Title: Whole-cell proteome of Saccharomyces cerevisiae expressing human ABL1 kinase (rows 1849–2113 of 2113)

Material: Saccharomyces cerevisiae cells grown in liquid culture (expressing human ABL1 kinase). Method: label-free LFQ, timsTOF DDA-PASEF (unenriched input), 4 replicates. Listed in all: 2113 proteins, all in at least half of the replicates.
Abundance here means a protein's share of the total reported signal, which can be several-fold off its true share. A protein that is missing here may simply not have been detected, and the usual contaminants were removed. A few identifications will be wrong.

gene,protein_name,share (ppm),found_in
CMS1,Protein CMS1,17,2/4
SHY1,Cytochrome oxidase assembly protein SHY1,17,2/4
SED5,Integral membrane protein SED5,17,2/4
BNA7,Kynurenine formamidase,17,2/4
IES4,Ino eighty subunit 4,17,2/4
CKA2,Casein kinase II subunit alpha',17,2/4
FYV8,Protein FYV8,17,3/4
BPT1,Bile pigment transporter 1,17,3/4
PHO8,Repressible alkaline phosphatase,17,2/4
MGM1,"Dynamin-like GTPase MGM1, mitochondrial",17,2/4
MRPL8,Large ribosomal subunit protein bL17m,17,2/4
JIP4,Uncharacterized protein JIP4,17,3/4
YJR142W,Uncharacterized protein YJR142W,17,2/4
LRP1,Exosome complex protein LRP1,17,2/4
DBP9,ATP-dependent RNA helicase DBP9,17,2/4
MDS3,Negative regulator of sporulation MDS3,16,3/4
MIC26,MICOS subunit MIC26,16,2/4
MPT5,Suppressor protein MPT5,16,3/4
BNA5,Kynureninase,16,2/4
DPH2,2-(3-amino-3-carboxypropyl)histidine synthase subunit 2,16,3/4
GID8,GID complex subunit 8,16,3/4
ERV46,ER-derived vesicles protein ERV46,16,2/4
UTP14,U3 small nucleolar RNA-associated protein 14,16,2/4
YGL039W,Putative uncharacterized oxidoreductase YGL039W,16,2/4
IKI3,Elongator complex protein 1,16,2/4
DCP1,mRNA-decapping enzyme subunit 1,16,2/4
HSP32/HSP33/SNO4,Probable glutathione-independent glyoxalase HSP32,15,2/4
INM1,Inositol monophosphatase 1,15,2/4
BUD27,Bud site selection protein 27,15,3/4
TCO89,Target of rapamycin complex 1 subunit TCO89,15,2/4
CWC15,Pre-mRNA-splicing factor CWC15,15,2/4
AAC1,"ADP,ATP carrier protein 1",15,2/4
SKI6,Exosome complex component SKI6,15,2/4
GCD2,Translation initiation factor eIF2B subunit delta,15,2/4
BUL1,Ubiquitin ligase-binding protein BUL1,15,2/4
BCH1,Protein BCH1,15,2/4
MRPL35,Large ribosomal subunit protein mL38,15,2/4
ECM21,Protein ECM21,15,3/4
SSL2,General transcription and DNA repair factor IIH helicase/translocase subunit XPB/SSL2,15,2/4
UBX2,UBX domain-containing protein 2,15,2/4
SAP155,SIT4-associating protein SAP155,15,2/4
ZIM17,Mitochondrial protein import protein ZIM17,15,2/4
RSC58,Chromatin structure-remodeling complex protein RSC58,15,3/4
RSM24,Small ribosomal subunit protein mS35,15,2/4
MDM20,N-terminal acetyltransferase B complex subunit MDM20,15,2/4
MRPL44,Large ribosomal subunit protein mL53,15,2/4
DIM1,Dimethyladenosine transferase,15,3/4
MPP10,U3 small nucleolar RNA-associated protein MPP10,14,2/4
TFC7,Transcription factor tau 55 kDa subunit,14,2/4
GND2,"6-phosphogluconate dehydrogenase, decarboxylating 2",14,2/4
PTI1,Protein PTI1,14,2/4
SPC25,Kinetochore protein SPC25,14,3/4
HTL1,High temperature lethal protein 1,14,2/4
CEX1,Cytoplasmic export protein 1,14,2/4
KTR1,"Alpha-1,2 mannosyltransferase KTR1",14,2/4
REF2,RNA end formation protein 2,14,3/4
TDA11,Topoisomerase I damage affected protein 11,14,2/4
RRP15,Ribosomal RNA-processing protein 15,14,2/4
RPS26A/RPS26B,Small ribosomal subunit protein eS26A,14,2/4
YLR126C,Putative glutamine amidotransferase YLR126C,14,2/4
PRE4,Proteasome subunit beta type-7,14,2/4
MET16,Phosphoadenosine phosphosulfate reductase,14,2/4
ZNG1,Zinc-regulated GTPase metalloprotein activator 1,14,2/4
MSF1,"Phenylalanine--tRNA ligase, mitochondrial",14,3/4
SQT1,Ribosome assembly protein SQT1,14,2/4
RIM15,Serine/threonine-protein kinase RIM15,14,2/4
CKS1,Cyclin-dependent kinases regulatory subunit,13,2/4
CDS1,Phosphatidate cytidylyltransferase,13,2/4
STB3,Protein STB3,13,2/4
OSM1,Fumarate reductase 2,13,2/4
YOR304C-A,Uncharacterized protein YOR304C-A,13,2/4
COX20,"Cytochrome c oxidase assembly protein COX20, mitochondrial",13,2/4
KAP120,Importin beta-like protein KAP120,13,2/4
SEC2,Rab guanine nucleotide exchange factor SEC2,13,3/4
VPS33,Vacuolar protein sorting-associated protein 33,13,2/4
SNO1,Pyridoxal 5'-phosphate synthase subunit SNO1,13,2/4
NCW2,Cell wall biogenesis protein NCW2,13,2/4
MRP13,Small ribosomal subunit protein mS27,13,2/4
MRPL17,Large ribosomal subunit protein mL46,13,2/4
PHO91,Low-affinity phosphate transporter PHO91,13,2/4
RGD2,Rho-GTPase-activating protein RGD2,13,3/4
STR2,Cystathionine gamma-synthase,13,2/4
FSH3,Family of serine hydrolases 3,13,2/4
ALY1,Arrestin-related trafficking adapter 6,13,2/4
NPA3,GPN-loop GTPase 1,13,2/4
DPB4,DNA polymerase epsilon subunit D,13,2/4
PET191,Mitochondrial protein PET191,13,2/4
BUD7,Bud site selection protein 7,13,2/4
SNX3,Sorting nexin-3,13,2/4
YGR127W,Uncharacterized protein YGR127W,13,2/4
AGX1,Alanine--glyoxylate aminotransferase 1,13,2/4
RER2,Dehydrodolichyl diphosphate synthase complex subunit RER2,12,2/4
YJU3,Monoglyceride lipase,12,2/4
YIF1,Protein transport protein YIF1,12,2/4
BEM1,Bud emergence protein 1,12,2/4
YNL115C,Uncharacterized vacuolar membrane protein YNL115C,12,2/4
GET1,Golgi to ER traffic protein 1,12,2/4
HMT1,Protein arginine N-methyltransferase 1,12,2/4
GPI17,GPI transamidase component GPI17,12,2/4
STB1,Protein STB1,12,2/4
NGR1,Negative growth regulatory protein NGR1,12,2/4
SEC15,Exocyst complex component SEC15,12,2/4
YBR062C,Uncharacterized RING finger protein YBR062C,12,2/4
RIB2,Bifunctional protein RIB2,12,2/4
SGF73,SAGA complex subunit SGF73,12,3/4
SNN1,Biogenesis of lysosome-related organelles complex 1 subunit SNN1,12,2/4
TGL4,Triacylglycerol lipase 4,12,2/4
HAA1,Transcriptional activator HAA1,12,2/4
DIC1,Mitochondrial dicarboxylate transporter,12,2/4
DAD1,DASH complex subunit DAD1,12,2/4
AIM3,Altered inheritance of mitochondria protein 3,12,2/4
TOP1,DNA topoisomerase 1,12,2/4
PSK1,Serine/threonine-protein kinase PSK1,12,2/4
IES1,Ino eighty subunit 1,12,2/4
RPA14,DNA-directed RNA polymerase I subunit RPA14,12,2/4
SNF5,SWI/SNF chromatin-remodeling complex subunit SNF5,11,3/4
MLF3,Protein MLF3,11,2/4
MGR3,Mitochondrial inner membrane i-AAA protease supercomplex subunit MGR3,11,2/4
RPF1,Ribosome production factor 1,11,2/4
TSC13,Very-long-chain enoyl-CoA reductase,11,2/4
CPR7,Peptidyl-prolyl cis-trans isomerase CYP7,11,2/4
SCO2,"Protein SCO2, mitochondrial",11,2/4
EAF3,Chromatin modification-related protein EAF3,11,2/4
TY1B-NL1,Transposon Ty1-NL1 Gag-Pol polyprotein,11,2/4
KEX1,Pheromone-processing carboxypeptidase KEX1,11,2/4
MPD2,Protein disulfide isomerase MPD2,11,2/4
AIM36,"Altered inheritance of mitochondria protein 36, mitochondrial",11,2/4
ANP1,Mannan polymerase II complex ANP1 subunit,11,2/4
TRS33,Trafficking protein particle complex subunit 33,11,2/4
SKN7,Transcription factor SKN7,11,2/4
POT1,"3-ketoacyl-CoA thiolase, peroxisomal",11,2/4
RRP40,Exosome complex component RRP40,11,2/4
TYW3,tRNA wybutosine-synthesizing protein 3,11,2/4
MET2,Homoserine O-acetyltransferase,11,2/4
ATG7,Ubiquitin-like modifier-activating enzyme ATG7,11,2/4
PSF1,DNA replication complex GINS protein PSF1,11,2/4
HSF1,Heat shock transcription factor,10,2/4
ODC1,Mitochondrial 2-oxodicarboxylate carrier 1,10,2/4
RHB1,GTP-binding protein RHB1,10,2/4
AFG1,Protein AFG1,10,2/4
RPN14,26S proteasome regulatory subunit RPN14,10,2/4
BNI5,Bud neck protein 5,10,2/4
GTO1,Glutathione S-transferase omega-like 1,10,2/4
ISW2,ISWI chromatin-remodeling complex ATPase ISW2,10,2/4
VPS45,Vacuolar protein sorting-associated protein 45,10,2/4
HDA2,HDA1 complex subunit 2,10,2/4
PAN3,PAN2-PAN3 deadenylation complex subunit PAN3,10,2/4
NAM7,ATP-dependent helicase NAM7,10,2/4
YGL041W-A,"Uncharacterized protein YGL041W-A, mitochondrial",10,2/4
RSM7,Small ribosomal subunit protein uS7m,10,2/4
ASG1,Activator of stress genes 1,10,2/4
GCN5,Histone acetyltransferase GCN5,10,2/4
RRP45,Exosome complex component RRP45,10,2/4
AIM46,"Altered inheritance of mitochondria protein 46, mitochondrial",10,2/4
WTM2,Transcriptional modulator WTM2,10,2/4
TAF8,Transcription initiation factor TFIID subunit 8,9.8,2/4
NOP6,Nucleolar protein 6,9.8,2/4
DOM34,Protein DOM34,9.7,2/4
DMA2/DMA1,E3 ubiquitin-protein ligase DMA2,9.7,2/4
CTR86,Ataxin-10 homolog,9.6,2/4
ATG26,Sterol 3-beta-glucosyltransferase,9.6,2/4
MRPL50,Large ribosomal subunit protein bL9m,9.4,2/4
YLR345W,"Putative 6-phosphofructo-2-kinase/fructose-2,6-bisphosphatase YLR345W",9.3,2/4
VAR1,Small ribosomal subunit protein uS3m,9.2,2/4
CLP1,mRNA cleavage and polyadenylation factor CLP1,9.2,2/4
MIC10,MICOS complex subunit MIC10,9.2,2/4
PNO1,Pre-rRNA-processing protein PNO1,9.2,2/4
YMR160W,Uncharacterized protein YMR160W,9.1,2/4
USE1,Protein transport protein USE1,9,3/4
RPL37B,Large ribosomal subunit protein eL37B,9,2/4
CSC1,Calcium permeable stress-gated cation channel 1,9,2/4
NSA1,Ribosome biogenesis protein NSA1,9,2/4
THP2,THO complex subunit THP2,9,2/4
SMX2,Small nuclear ribonucleoprotein G,8.9,2/4
LEO1,RNA polymerase-associated protein LEO1,8.9,2/4
GRS2,Glycine--tRNA ligase 2,8.8,2/4
TRM5,tRNA (guanine(37)-N(1))-methyltransferase,8.8,2/4
KAP122,Importin beta-like protein KAP122,8.8,2/4
PAM17,"Presequence translocated-associated motor subunit PAM17, mitochondrial",8.8,2/4
MRPS9,Small ribosomal subunit protein uS9m,8.7,2/4
LDB19,Protein LDB19,8.7,2/4
HRD3,ERAD-associated E3 ubiquitin-protein ligase component HRD3,8.7,2/4
YIP4,Protein YIP4,8.7,2/4
NHP10,Non-histone protein 10,8.6,2/4
CCC1,Protein CCC1,8.6,2/4
UNG1,Uracil-DNA glycosylase,8.5,2/4
VPS29,Vacuolar protein sorting-associated protein 29,8.5,2/4
DBF2,Cell cycle protein kinase DBF2,8.4,2/4
GRX4,Monothiol glutaredoxin-4,8.4,2/4
TPK2,cAMP-dependent protein kinase type 2,8.4,2/4
MRPL10,Large ribosomal subunit protein uL15m,8.4,2/4
VTC5,Vacuole transporter chaperone complex subunit 5,8.3,2/4
DDP1,Diphosphoinositol polyphosphate phosphohydrolase DDP1,8.2,2/4
PDC2,Protein PDC2,8.2,2/4
SIR3,Regulatory protein SIR3,8.2,2/4
MTR4,ATP-dependent RNA helicase DOB1,8.1,2/4
TIM22,Mitochondrial import inner membrane translocase subunit TIM22,8,2/4
SSH1,Sec sixty-one protein homolog,8,2/4
EMP46,Protein EMP46,8,2/4
ECM1,Shuttling pre-60S factor ECM1,7.9,2/4
CAB3,Coenzyme A biosynthesis protein 3,7.9,2/4
MAK11,Protein MAK11,7.6,2/4
RCY1,Recyclin-1,7.6,2/4
MRX9,MIOREX complex component 9,7.5,2/4
TRM82,tRNA (guanine-N(7)-)-methyltransferase non-catalytic subunit TRM82,7.5,2/4
ASM4,Nucleoporin ASM4,7.4,3/4
HFI1,SAGA complex subunit HFI1,7.4,2/4
GCD10,tRNA (adenine(58)-N(1))-methyltransferase non-catalytic subunit TRM6,7.3,2/4
USA1,U1 SNP1-associating protein 1,7.3,2/4
ERG3,Delta(7)-sterol 5(6)-desaturase ERG3,7.3,2/4
ESC2,Protein ESC2,7.2,2/4
SAM35,Sorting assembly machinery 35 kDa subunit,7.1,2/4
BUD20,Bud site selection protein 20,7.1,2/4
GPI16,GPI transamidase component GPI16,7.1,2/4
PET123,Small ribosomal subunit protein mS26,7.1,2/4
GLE1,mRNA export factor GLE1,7.1,2/4
TGL5,Triacylglycerol lipase 5,7,2/4
YPR114W,Uncharacterized TLC domain-containing protein YPR114W,6.9,2/4
URA10,Orotate phosphoribosyltransferase 2,6.8,2/4
SRP40,Suppressor protein SRP40,6.8,2/4
PHO2,Regulatory protein PHO2,6.8,2/4
RAV2,Regulator of V-ATPase in vacuolar membrane protein 2,6.8,2/4
TAH18,NADPH-dependent diflavin oxidoreductase 1,6.7,2/4
PEP8,Carboxypeptidase Y-deficient protein 8,6.7,3/4
DPH6,Diphthine--ammonia ligase,6.7,2/4
RMD5,E3 ubiquitin-protein ligase RMD5,6.6,2/4
UBX7,UBX domain-containing protein 7,6.6,2/4
BUD14,Bud site selection protein 14,6.6,2/4
IMP4,U3 small nucleolar ribonucleoprotein protein IMP4,6.6,2/4
YLH47,"LETM1 domain-containing protein YLH47, mitochondrial",6.6,2/4
SOG2,Leucine-rich repeat-containing protein SOG2,6.5,2/4
TAF4,Transcription initiation factor TFIID subunit 4,6.5,2/4
YOS9,Protein OS-9 homolog,6.5,2/4
UME1,Transcriptional regulatory protein UME1,6.3,2/4
SHG1,COMPASS component SHG1,6.1,2/4
GCD14,tRNA (adenine(58)-N(1))-methyltransferase catalytic subunit TRM61,6.1,2/4
RSM28,Small ribosomal subunit protein mS46,5.9,2/4
POL12,DNA polymerase alpha subunit B,5.8,2/4
EMP70,Transmembrane 9 superfamily member 1,5.7,2/4
BMS1,Ribosome biogenesis protein BMS1,5.5,2/4
COA4,Cytochrome oxidase assembly factor 4,5.4,2/4
SMD1,Small nuclear ribonucleoprotein Sm D1,5.2,2/4
CDC34,Ubiquitin-conjugating enzyme E2-34 kDa,5.2,2/4
YJL049W,Uncharacterized protein YJL049W,5.1,2/4
ATP10,Mitochondrial ATPase complex subunit ATP10,5.1,2/4
CDC14,Tyrosine-protein phosphatase CDC14,5.1,2/4
RSC30,Chromatin structure-remodeling complex protein RSC30,5.1,2/4
RSM10,Small ribosomal subunit protein uS10m,5,2/4
YOR111W,dTTP/UTP pyrophosphatase,4.9,2/4
MSW1,"Tryptophan--tRNA ligase, mitochondrial",4.8,2/4
KTR3,Probable mannosyltransferase KTR3,4.7,2/4
ATG38,PtdIns3K complex I subunit atg38,4.7,2/4
AGP1,General amino acid permease AGP1,4.6,2/4
BIM1,Protein BIM1,4.5,2/4
SAM37,Sorting assembly machinery 37 kDa subunit,4.5,2/4
SNZ2/SNZ3,Probable pyridoxal 5'-phosphate synthase subunit SNZ2,4.4,2/4
RGA2,Rho-type GTPase-activating protein 2,4.2,2/4
SSA3,Heat shock protein SSA3,4.2,2/4
SMI1,Cell wall assembly regulator SMI1,4.1,2/4
ELP4,Elongator complex protein 4,4,2/4
ATG16,Autophagy protein 16,3.9,2/4
SPT8,SAGA complex subunit SPT8,3.9,2/4
TFC4,Transcription factor tau 131 kDa subunit,3.8,2/4
PRP45,Pre-mRNA-processing protein 45,3.6,2/4
FOX2,Peroxisomal hydratase-dehydrogenase-epimerase,2.7,2/4